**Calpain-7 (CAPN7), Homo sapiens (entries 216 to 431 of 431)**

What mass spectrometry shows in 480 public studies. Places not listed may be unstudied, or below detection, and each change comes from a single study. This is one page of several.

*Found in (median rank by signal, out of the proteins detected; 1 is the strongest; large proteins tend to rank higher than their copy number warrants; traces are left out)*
PLB-985 cells	rank 3600 of 5900 (1 study)
U251 cells	rank 3800 of 6600 (2 studies, 3500 to 4100)
SK-MEL-2 cells	rank 4200 of 8000 (1 study)
Kasumi-1 cells	rank 3600 of 5900 (1 study)
liver	rank 3600 of 6100 (5 studies, 3400 to 4200)
myotubes	rank 3200 of 4800 (1 study)
iPSC-derived dopaminergic neurons	rank 4300 of 8800 (1 study)
HEK293T cells	rank 4000 of 7200 (19 studies, middle half 3100 to 4200)
pancreatic neuroendocrine neoplasm	rank 3900 of 7000 (1 study)
cultured cancer cells	rank 4300 of 8300 (1 study)
A2780 cells	rank 4100 of 7600 (2 studies, 4000 to 4200)
SK-BR-3 cells	rank 3500 of 5700 (2 studies, 3100 to 4000)
LNCaP cells	rank 3800 of 6300 (5 studies, 2300 to 4100)
T cells	rank 3400 of 5300 (2 studies, 3200 to 3700)
LNCaP AI cells	rank 3900 of 6700 (1 study)
Caco-2 cells (Homo sapiens with Severe acute respiratory syndrome coronavirus 2)	rank 3400 of 5200 (1 study)
OCI-AML5 cells	rank 3600 of 5900 (1 study)
A549-hACE2 cells (Homo sapiens with Severe acute respiratory syndrome coronavirus 2)	rank 3900 of 6700 (1 study)
UT-7 cells	rank 3700 of 5900 (1 study)
HFFF-TERT fibroblasts (Homo sapiens with Human betaherpesvirus 5)	rank 4000 of 7000 (2 studies)
dermal microvascular endothelial cells	rank 3900 of 6700 (2 studies, 3500 to 4300)
OCI-AML3 cells	rank 3700 of 6000 (1 study)
VL-17A cells	rank 3800 of 6100 (1 study)
testis	rank 3700 of 5700 (1 study)
293T cells	rank 4200 of 7600 (1 study)
A549 cells	rank 4200 of 7400 (12 studies, middle half 4100 to 4500)
293T cells (Homo sapiens with Severe acute respiratory syndrome coronavirus 2)	rank 4200 of 7600 (1 study)
H441 cells	rank 4300 of 7700 (2 studies, 4100 to 4500)
THP-1 macrophages (Homo sapiens with Vaccinia virus)	rank 4200 of 7200 (1 study)
H1299 cells	rank 4300 of 7500 (2 studies, 4200 to 4300)
SW1990 cells	rank 4100 of 7000 (1 study)
vertebra	rank 3700 of 5700 (1 study)
U2OS cells	rank 4200 of 7500 (8 studies, middle half 3800 to 4600)
white matter	rank 4100 of 6900 (1 study)
MOLT-4 cells	rank 3900 of 6100 (1 study)
SKM-1 cells	rank 3800 of 6000 (1 study)
articular chondrocytes	rank 4200 of 7200 (1 study)
A549-hACE2 cells	rank 4100 of 6700 (1 study)
HT-29 cells	rank 4500 of 8300 (4 studies, 3000 to 4900)
leukemic stem/progenitor cells	rank 4400 of 7800 (1 study)
gastric cancer cell lines	rank 4300 of 7500 (1 study)
lung	rank 4900 of 9800 (2 studies)
HAP1 cells	rank 4400 of 7900 (4 studies, 3300 to 6000)
SIG-M5 cells	rank 3800 of 5800 (1 study)
CD4+ CAR-T cells	rank 3600 of 5100 (1 study)
SET-2 cells	rank 3800 of 5900 (1 study)
ME-1 cells	rank 3800 of 5800 (1 study)
mammary xenograft tumor (Homo sapiens with Mus musculus)	rank 4500 of 8100 (1 study)
SW620 cells	rank 4100 of 6800 (3 studies, 3900 to 4500)
left ventricle	rank 4100 of 6700 (2 studies, 3900 to 4300)
microglia	rank 4300 of 7200 (1 study)
HaCaT cells	rank 4800 of 9000 (2 studies, 4200 to 5300)
induced pluripotent stem cells	rank 4500 of 8000 (4 studies, 4100 to 5300)
SW480 cells	rank 4600 of 8200 (4 studies, 3800 to 5900)
substantia nigra	rank 3700 of 5200 (1 study)
SD-1 cells	rank 3800 of 5700 (1 study)
prostate cancer organoids	rank 4300 of 7100 (1 study)
HMy2.C1R cells	rank 4500 of 7700 (1 study)
HUVEC-CS cells	rank 4000 of 5900 (1 study)
iPSC-derived midbrain progenitor cells	rank 4200 of 6700 (1 study)
cardiac organoids	rank 4200 of 6600 (1 study)
LX-2 cells	rank 4400 of 7300 (2 studies, 4100 to 4800)
cultured adipocytes	rank 4000 of 6000 (1 study)
HFFF2 cells	rank 4300 of 6700 (1 study)
Ewing sarcoma cells	rank 4500 of 7300 (1 study)
T24 cells	rank 4600 of 7700 (2 studies, 4000 to 5200)
endothelial colony forming cells	rank 4800 of 8300 (1 study)
liver metastasis	rank 4400 of 7000 (1 study)
transplanted colon organoids	rank 4300 of 6700 (1 study)
prefrontal cortex	rank 4900 of 8500 (1 study)
OPM-2 cells	rank 4800 of 8100 (1 study)
KBM-7 cells	rank 4600 of 7500 (1 study)
iPSC-derived neuronal cells	rank 4700 of 7600 (1 study)
A431 cells	rank 4800 of 8000 (2 studies, 4200 to 5400)
SK-N-BE(2) cells	rank 4700 of 7600 (1 study)
MelJuSo cells	rank 4400 of 6700 (1 study)
HUVEC	rank 5000 of 8500 (3 studies, 4400 to 5600)
iPSC-derived endothelial cells	rank 4400 of 6700 (1 study)
KM12C cells	rank 4500 of 6800 (1 study)
HT-1080 cells	rank 5000 of 8500 (2 studies, 4700 to 5400)
medulloblastoma tumor	rank 4900 of 8300 (1 study)
Ishikawa cells	rank 4500 of 6800 (1 study)
mobilized peripheral blood CD34+ cells	rank 4900 of 8300 (1 study)
aortic endothelial cells	rank 5000 of 8600 (1 study)
HFFF2 cells (Homo sapiens with Human betaherpesvirus 5)	rank 4500 of 6800 (1 study)
A673 cells	rank 4300 of 6300 (1 study)
BJ-5ta cells	rank 4400 of 6400 (1 study)
colon cancer cells	rank 4300 of 6100 (1 study)
cancer cell lines	rank 4600 of 6900 (2 studies)
KM12SM cells	rank 4500 of 6700 (1 study)
pericytes	rank 4500 of 6500 (1 study)
MD55A3 cells	rank 4900 of 7700 (1 study)
brain endothelial cells	rank 5200 of 8500 (1 study)
SNU-423 cells	rank 4600 of 6600 (1 study)
medulloblastoma	rank 4900 of 7700 (2 studies, 4900 to 5000)
MEG-01 cells	rank 4800 of 7300 (2 studies, 4500 to 5200)
liver endothelial cells	rank 5200 of 8400 (1 study)
LP-1 cells	rank 5100 of 8100 (1 study)
PANC-1 cells	rank 5300 of 8500 (2 studies, 5000 to 5600)
kidney endothelial cells	rank 5300 of 8500 (1 study)
lentoid bodies	rank 5400 of 8700 (1 study)
cardiac endothelial cells	rank 5300 of 8400 (1 study)
blood outgrowth endothelial cells	rank 5300 of 8300 (1 study)
lung endothelial cells	rank 5400 of 8500 (1 study)
colon organoids	rank 5100 of 7500 (1 study)
iPSC-derived retinal pigment epithelium	rank 5100 of 7600 (1 study)
EBC-1 cells	rank 4900 of 7100 (1 study)
OV231 cells	rank 5000 of 7200 (1 study)
TT cells	rank 5300 of 8100 (1 study)
head and neck squamous cell carcinoma tumor	rank 5900 of 9200 (1 study)
iPSC-derived cardiomyocytes	rank 5800 of 8600 (2 studies, 4000 to 7600)

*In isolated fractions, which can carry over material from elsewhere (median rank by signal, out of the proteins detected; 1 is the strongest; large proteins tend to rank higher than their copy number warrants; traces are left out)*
Caco-2 cells, extracellular vesicles	rank 74 of 1700 (1 study)
urine, extracellular vesicles	rank 110 of 1000 (8 studies, middle half 79 to 200)
amniotic fluid, extracellular vesicles	rank 400 of 3400 (3 studies, 370 to 400)
COLO 205 cells, extracellular vesicles	rank 390 of 2100 (1 study)
A549 cells, late endosomes (Homo sapiens with Influenza A virus)	rank 810 of 7200 (1 study)
A549 cells, early endosomes (Homo sapiens with Influenza A virus)	rank 920 of 7400 (1 study)
HEK293T cells, extracellular vesicles	rank 620 of 2100 (3 studies, 330 to 630)
Huh7 cells, cytoplasm	rank 1300 of 5700 (1 study)
fibroblasts, cytosol (Homo sapiens with Murine respirovirus)	rank 1500 of 5900 (1 study)
fibroblasts, cytosol	rank 1600 of 6100 (1 study)
HEK293T cells, microsomes	rank 1600 of 5600 (1 study)

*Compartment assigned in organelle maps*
cytosol (UniProt gives nucleus)	HEK293 cells, iNeurons
cytosol, including cytoskeleton (UniProt gives nucleus)	MCF7 cells

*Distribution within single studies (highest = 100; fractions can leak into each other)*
haematopoietic and lymphoid cancer cell lines 100, breast cancer cell lines 89, pleura cancer cell lines 76, stomach cancer cell lines 71, down to upper aerodigestive tract cancer cell lines 29
HCC1419 cells 100, T47D cells 74, BT-20 cells 65, MCF7 cells 56, down to HCC1143 cells 48
RKO cells 100, HT-29 cells 54, induced pluripotent stem cells 32
KG-1a cells 100, NB4 cells 89, Mono-Mac-6 cells 88, MM6 cells 85, down to SIG-M5 cells 47
COG-LL-394h cells 100, TALL-104 cells 92, MN-60 cells 87, COG-LL-355h cells 78, down to HPB-ALL cells 27
SNU-387 cells 100, SNU-182 cells 56, Huh7 cells 55, HuH-1 cells 44, down to PH5CH hepatocytes 17
NCI-H1975 cells 100, K562 cells 86, LPS141 cells 73, MCF7 cells 56, down to A431 cells 25
AsPC-1 cells 100, HPAC cells 92, Panc 10.05 cells 73, MIA PaCa-2 cells 55, down to PANC-1 cells 6
HepG2 cells 100, K562 cells 69, RKO cells 48, MCF7 cells 30, down to Jurkat cells 7
SNU-387 cells 100, Huh7 cells 55, SNU-182 cells 55, HuH-1 cells 44, down to PH5CM-LTb1 cells 14
MOLM-16 cells 100, K562 cells 73, NOMO-1 cells 36
fractions of HEK293T cells: whole 100, microsomes 65, REEP5-positive ER membrane vesicles 43
fractions of MDA-MB-231 cells: small extracellular vesicles 100, large extracellular vesicles 28, blebbisomes 23, motile vesicles 18

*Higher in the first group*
22Rv1 prostate cancer cells vs benign RWPE-1 cells, both in MEM, in human 22Rv1 prostate cancer cells vs human RWPE-1 benign prostate epithelial cells: 2.1x (n=3)
term vs second trimester gestation, in extracellular vesicles isolated from human amniotic fluid: 2.5x (n=6)
osteogenic induction for 14 days vs growth medium (day 0), mock control cells, in human ASC/TERT1 adipose-derived mesenchymal stem cells carrying an empty vector: 1.6x (n=3)
embryoid bodies vs iPSCs, in embryoid bodies differentiated from human hi12 iPSCs vs human hi12 induced pluripotent stem cells: 1.5x (n=3)
MLN4924 (2 µM, 6 h) vs DMSO, in human HEK293T cells: 1.6x (n=3)
MLN4924 (2 µM, 24 h) vs DMSO, in human HEK293T cells: 2.4x (n=3)
MG132 vs DMSO in complete medium, in human HEK293T cells: 2.8x (n=4)
MG132 vs DMSO in cysteine-free medium, in human HEK293T cells: 2.3x (n=4)
Ngn2-induced neurons (18 days) vs hiPSCs, in human hiPSC-derived Ngn2-induced neurons vs human hiPSCs: 3.3x (n=2)
day 1 vs day 0 of neuronal differentiation, in H9 human embryonic stem cells differentiating into induced neurons by NGN2 induction: 1.3x (n=2)
day 2 vs day 0 of neuronal differentiation, in H9 human embryonic stem cells differentiating into induced neurons by NGN2 induction: 1.6x (n=2)
day 4 vs day 0 of neuronal differentiation, in H9 human embryonic stem cells differentiating into induced neurons by NGN2 induction: 2.3x (n=2)
day 6 vs day 0 of neuronal differentiation, in H9 human embryonic stem cells differentiating into induced neurons by NGN2 induction: 2.3x (n=2); this study has 3 more such comparisons
day 7 of neuronal induction vs undifferentiated iPSCs, in human iPSC-derived cells carrying doxycycline-inducible NGN2, cultured feeder-free: 2.3x (n=3)
day 14 of neuronal induction vs undifferentiated iPSCs, in human iPSC-derived cells carrying doxycycline-inducible NGN2, cultured feeder-free: 2x (n=3)
passage 0 vs day 17 of differentiation, in human induced pluripotent stem cells differentiated into keratinocytes in culture: 1.7x (n=5)
day 3 of neuronal differentiation vs undifferentiated iPSCs, in human KOLF2.1J iPSCs differentiated into neurons in culture: 1.6x (n=5)
day 7 of neuronal differentiation vs undifferentiated iPSCs, in human KOLF2.1J iPSCs differentiated into neurons in culture: 1.9x (n=5)
day 10 of neuronal differentiation vs undifferentiated iPSCs, in human KOLF2.1J iPSCs differentiated into neurons in culture: 2x (n=5)
day 14 of neuronal differentiation vs undifferentiated iPSCs, in human KOLF2.1J iPSCs differentiated into neurons in culture: 1.7x (n=5); this study has 2 more such comparisons
apical-out suspension culture vs Matrigel culture, both in differentiation medium for 6 days, in human jejunal enteroids derived from adult stem cells: 2.2x (n=4)
chronic BRAF-inhibitor resistant vs parental, both DMSO-treated, in human K029A melanoma cells: 2.1x (n=3)
MYLIP knockdown vs non-targeting control, in lysosomes isolated by Lyso-IP from human K562 CRISPRi cells (total lysosomal extract): 1.5x (n=3)
ATP6V1E1 knockdown vs non-targeting control, in lysosomes isolated by Lyso-IP from human K562 CRISPRi cells (total lysosomal extract): 1.4x (n=3)
long-term estrogen-deprived (LTED) vs parental, both serum-starved and unstimulated, in human MCF7 breast cancer cells: 1.5x (n=3)
long-term estrogen deprivation vs parental regular medium, in human MCF7 breast cancer cells: 1.6x (n=3)
CX-5461 (18 h) vs untreated, in human MDA-MB-231 breast cancer cells: 1.6x (n=5)
BMH-21 (18 h) vs untreated, in human MDA-MB-231 breast cancer cells: 1.7x (n=5)
PC3 prostate cancer cells vs benign RWPE-1 cells, both in MEM, in human PC3 prostate cancer cells vs human RWPE-1 benign prostate epithelial cells: 1.9x (n=3)
10 µM TBBPA vs DMSO (4 days), in in vitro differentiated human SGBS adipocytes: 1.5x (n=4)
2% DMSO vs N2B27 medium without DMSO, in human naive pluripotent stem cells differentiated in 2D culture toward trophectoderm: 1.9x

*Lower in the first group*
gemcitabine (20 nM, 24 h) vs untreated, in human A375 melanoma cells: 1.5x (n=3)
EBV infection (2 days) vs uninfected, in primary B cells isolated from human peripheral blood and cultured: 1.4x (n=3)
EBV infection (4 days) vs uninfected, in primary B cells isolated from human peripheral blood and cultured: 1.7x (n=3)
EBV infection (7 days) vs uninfected, in primary B cells isolated from human peripheral blood and cultured: 1.7x (n=3)
EBV infection (14 days) vs uninfected, in primary B cells isolated from human peripheral blood and cultured: 1.6x (n=3)
EBV infection (28 days) vs uninfected, in primary B cells isolated from human peripheral blood and cultured: 1.7x (n=3)
indisulam (24 h) vs DMSO, in human HCT116 cells: 1.7x (n=6)
MFN2 knockout vs wild type, in human HEK293 cells: 1.6x (n=5)
SDHA knockout vs control, in human HEK293 cells: 1.8x (n=3)
hypoxia (1% O2, 1 week) vs normoxia (21% O2), in human HEK293 wild-type cells: 2x (n=3)
chronic heat stress 39 °C for 4 days vs 37 °C, wild type, in human HEK293T cells: 1.7x (n=3)
cPDS vs untreated, in human HEK293T cells: 1.8x (n=5)
NDUFAF4 knockout vs wild type, in human HEK293T cells: 1.6x (n=3)
NDUFB3 knockout vs wild type, in human HEK293T cells: 1.7x (n=3)
DMAG-17 (3 days) vs untreated, in proliferative early-passage human IMR90 lung fibroblasts: 2.1x (n=3)
TNFα and IL-1β stimulation (14 days) vs unstimulated, in small extracellular vesicles from the supernatant of human iPSC-derived astrocytes: 2x (n=5)
day 7 of differentiation vs day 0 iPSCs, in human Ff-I01 iPSCs differentiated into hepatocyte-like cells in 2D culture: 1.9x (n=3)
CD44 siRNA knockdown vs control, in human MDA-MB-231 breast cancer cells: 1.5x (n=3)
100 nM crenolanib vs DMSO control, in extracellular vesicles secreted by human MOLM-14 acute myeloid leukemia cells: 1.6x (n=3)
10 nM crenolanib plus 50 nM HPI-1 vs DMSO control, in extracellular vesicles secreted by human MOLM-14 acute myeloid leukemia cells: 1.4x (n=3)
M1 polarization (LPS + IFN-gamma) vs M2 polarization (IL-4 + IL-13), in in vitro polarized macrophages derived from blood monocytes of healthy donors: 2x (n=3)
5 uM brequinar (24 h) vs DMSO, in human PaTu-8902 pancreatic cancer cells: 1.3x (n=3)
500 nM brequinar (7 days) vs DMSO, in human PaTu-8902 pancreatic cancer cells: 1.6x (n=3)
5 uM brequinar (7 days) vs DMSO, in human PaTu-8902 pancreatic cancer cells: 1.4x (n=3)
5 uM brequinar (24 h) vs DMSO, in human PaTu-8988T pancreatic cancer cells: 1.3x (n=3)
day 18 vs day 0 of neuronal induction, 2D culture, in human ReNcell neural stem cells differentiated into neurons: 1.5x (n=2)
day 18 vs day 0 of neuronal induction, 3D culture, in human ReNcell neural stem cells differentiated into neurons: 1.3x (n=2)
CKD stage 5 vs CKD stage 1, in urine of adult people: 2.9x (n=9)
recipients 4 weeks after transplantation vs donors before transplantation, in urine of people in living kidney transplantation: 1.9x (n=23)

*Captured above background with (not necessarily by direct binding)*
mature ISG15 bait vs eDHFR bait, both with interferon-α for 24 h, in anti-FLAG Virotrap particle pull-downs from human HEK293T cells: 3.6x (n=4)
non-conjugatable ISG15 bait vs eDHFR bait, both with interferon-α for 24 h, in anti-FLAG Virotrap particle pull-downs from human HEK293T cells: 2.7x (n=4)
ISG15 precursor bait vs eDHFR bait, both with interferon-α for 24 h, in anti-FLAG Virotrap particle pull-downs from human HEK293T cells: 2.8x (n=4)
FLAG-USP19 pull-down vs FLAG-MXRA8 pull-down, in anti-FLAG pull-downs from human HEK293T cells: 2.5x (n=4)

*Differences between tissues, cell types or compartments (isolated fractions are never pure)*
nucleus vs cytosol, resting cells, in Homo sapiens CD4+ T cells: 4.6x lower (n=3)
membrane/organelle fraction vs cytosol, resting cells, in Homo sapiens CD4+ T cells: 3.4x lower (n=3)
exomeres vs extracellular vesicle pellet, 2D culture, in conditioned medium of human DiFi colorectal cancer cells: quantified only in EV pellet 2D (n=3)
supermeres vs extracellular vesicle pellet, 2D culture, in conditioned medium of human DiFi colorectal cancer cells: quantified only in EV pellet 2D (n=3)
heavy EVs vs small EVs, in conditioned medium of human DiFi colorectal cancer cells grown in a 3D hollow-fiber bioreactor: 16x lower (n=4)
non-vesicular fraction vs small EVs, in conditioned medium of human DiFi colorectal cancer cells grown in a 3D hollow-fiber bioreactor: quantified only in Small EVs (n=4)
fibroblastic foci vs IPF alveoli, in laser-capture microdissected formalin-fixed lung tissue from humans: quantified only in IPF alveoli (n=12)
microsomes vs cell lysate, in human HEK293T cells expressing cleavable epitope-tagged REEP5: 1.4x lower (n=3)
microsomes vs cell lysate, in human HEK293T cells expressing cleavable epitope-tagged SEC61b: 1.3x lower (n=3)
HepG2 cells vs PH5CH hepatocytes, in Homo sapiens: 2.4x higher (n=3)
HLE cells vs PH5CH hepatocytes, in Homo sapiens: 1.6x higher (n=3)
HT-29 cells vs iPSCs, in Homo sapiens: 1.6x higher (n=3)
100,000 g pellet vs 10,000 g pellet, in extracellular vesicles from conditioned medium of human Jurkat cells: 2.5x higher (n=3)
MoVes vs small EVs, in extracellular vesicles from human MDA-MB-231 breast cancer cells: 5.4x lower (n=3)
RKO cells vs iPSCs, in Homo sapiens: 3.1x higher (n=3)